Title: LOC100191334 (Retrovirus-related Pol polyprotein LINE-1), Zea mays [A0A1D6GGL9]

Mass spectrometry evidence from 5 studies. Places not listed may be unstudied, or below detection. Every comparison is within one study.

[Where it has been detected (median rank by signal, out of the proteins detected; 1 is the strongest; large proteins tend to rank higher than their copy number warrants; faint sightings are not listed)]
leaf: no. 430 of 1500 (2 studies, 300 to 560)
root: no. 960 of 3700 (2 studies, 670 to 1300)
root (Zea mays with Herbaspirillum seropedicae): no. 560 of 1000 (1 study)